Title: GDF10 – Growth/differentiation factor 10, Homo sapiens

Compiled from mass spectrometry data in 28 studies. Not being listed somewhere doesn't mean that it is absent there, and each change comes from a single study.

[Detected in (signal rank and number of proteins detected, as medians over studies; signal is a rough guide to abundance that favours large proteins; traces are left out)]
cartilage — #84 of 620 (1 study)
articular cartilage deep zone — #42 of 99 (1 study)
articular cartilage middle zone — #63 of 110 (1 study)
articular cartilage — #170 of 630 (3 studies, 100 to 510)
cartilage chondrocytes — #430 of 3100 (1 study)
iPSC-derived astrocytes (Homo sapiens with JC polyomavirus) — #1400 of 7600 (1 study)
articular chondrocytes — #1900 of 7200 (1 study)
meninges — #1500 of 3100 (1 study)
exocrine pancreas — #2400 of 5800 (2 studies, 780 to 4000)
alveolar type 2 epithelial cells — #1700 of 2600 (1 study)
mobilized peripheral blood CD34+ cells — #3000 of 8300 (1 study)
leukemic stem/progenitor cells — #2900 of 7800 (1 study)
BLM cells — #3200 of 7700 (1 study)
cerebral organoids — #2900 of 6100 (3 studies, 2500 to 3700)
adrenal gland — #3300 of 6300 (1 study)
NCI-H1975 cells — #4000 of 7900 (1 study)
midbrain organoids — #3600 of 6300 (1 study)
lung — #4200 of 8300 (2 studies, 3300 to 5100)
thoracic aorta — #4600 of 6800 (1 study)

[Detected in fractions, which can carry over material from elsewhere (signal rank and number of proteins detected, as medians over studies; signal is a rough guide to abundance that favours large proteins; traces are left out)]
iPSC-derived astrocytes, extracellular vesicles (Homo sapiens with JC polyomavirus) — #330 of 3600 (1 study)
lung, insoluble fraction — #350 of 1400 (1 study)
iPSC-derived astrocytes, extracellular vesicles — #750 of 3600 (1 study)

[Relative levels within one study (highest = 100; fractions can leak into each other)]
CCRF-CEM cells 100, P12-ICHIKAWA cells 91, PF-382 cells 85, MOLT-3 cells 26, down to COG-LL-394h cells 16

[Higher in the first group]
differentiated vs undifferentiated, wild type, in human SH-SY5Y neuroblastoma cells: quantified only in Diff WT (n=3)
retinoic acid in 10% FBS for 6 days vs undifferentiated, in human SH-SY5Y neuroblastoma cells: 11× (n=3)
retinoic acid in 3% FBS for 6 days vs undifferentiated, in human SH-SY5Y neuroblastoma cells: 13× (n=3)

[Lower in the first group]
high-grade (degraded) vs low-grade (intact) cartilage from the same patients, in chondrocytes freshly isolated from knee cartilage of people with osteoarthritis: 1.6× (n=68)
doxycycline-induced EWSR1-FLI1 knockdown vs untreated, in human EW-7 Ewing sarcoma cells with doxycycline-inducible EWSR1-FLI1 shRNA: 3.1× (n=3)
lung tumor vs normal tumor-adjacent tissue, in lung tissue of non-small cell lung cancer patients: 2.9× (n=25)
idiopathic pulmonary fibrosis vs non-ILD control, in insoluble ECM fraction of human lung tissue: 25× (n=5)
large cell carcinoma vs adenocarcinoma, in early-stage non-small cell lung cancer tumours: 1.4× (n=22)